Title: Sugars and polyols in human iPSC-derived brain organoids at day 160 (targeted GC-MS)

Brain organoids were grown from human induced pluripotent stem cells for 160 days as controls in a study of PMM2-CDG, a congenital disorder of glycosylation. Whole organoids were extracted and the polar phase was analysed by targeted gas chromatography–mass spectrometry after methoximation and trimethylsilylation. Only a small panel of hexoses (glucose, galactose) and sugar alcohols (sorbitol, galactitol, mannitol) was measured.

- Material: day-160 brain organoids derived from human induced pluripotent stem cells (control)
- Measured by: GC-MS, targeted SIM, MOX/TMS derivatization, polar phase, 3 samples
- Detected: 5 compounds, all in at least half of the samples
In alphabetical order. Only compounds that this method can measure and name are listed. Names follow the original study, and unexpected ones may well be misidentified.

- Galactitol
- Galactose
- Glucose
- Mannitol
- Sorbitol

This is a targeted panel of five sugars and sugar alcohols, not a survey of the organoid metabolome. Each compound was read from its own selected ions, so signal sizes should not be compared between compounds.